# gly1 – Probable low-specificity L-threonine aldolase in Schizosaccharomyces pombe

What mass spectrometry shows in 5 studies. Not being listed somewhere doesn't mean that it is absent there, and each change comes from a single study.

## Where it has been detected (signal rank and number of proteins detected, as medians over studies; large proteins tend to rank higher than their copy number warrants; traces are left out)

* cultured cells — #490 of 1800 (4 studies, 360 to 710)

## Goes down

* Schizosaccharomyces pombe whole-cell lysates | phosphate-free medium for 4 h vs before starvation | 1.6×
* Schizosaccharomyces pombe whole-cell lysates | phosphate-free medium for 8 h vs before starvation | 2.9×
* Schizosaccharomyces pombe whole-cell lysates | phosphate-free medium for 12 h vs before starvation | 4.1×
* Schizosaccharomyces pombe whole-cell lysates | phosphate-free medium for 24 h vs before starvation | 7×